## Sus scrofa UNC45B, Protein unc-45 homolog B

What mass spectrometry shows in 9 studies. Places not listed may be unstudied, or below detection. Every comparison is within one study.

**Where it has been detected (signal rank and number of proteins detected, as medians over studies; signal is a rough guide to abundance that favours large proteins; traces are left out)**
  heart — no. 280 of 2400 (1 study)
  left atrium — no. 540 of 5200 (1 study)
  left ventricle — no. 550 of 5000 (1 study)
  right ventricle — no. 600 of 5000 (1 study)
  right atrium — no. 640 of 5200 (1 study)
  longissimus dorsi muscle — no. 680 of 5100 (1 study)
  skeletal muscle — no. 460 of 1900 (2 studies, 370 to 540)
  fermented sausage (Sus scrofa with Lactococcus lactis) — no. 700 of 1900 (1 study)
  heart — no. 640 of 1400 (1 study)
  heart left ventricle — no. 1300 of 3500 (1 study)
  liver — no. 2700 of 5600 (1 study)

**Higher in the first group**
  6 months vs 0 months old, small-body Lijiang pigs [longissimus dorsi muscle of small-body Lijiang pigs]: 1.8x (n=3)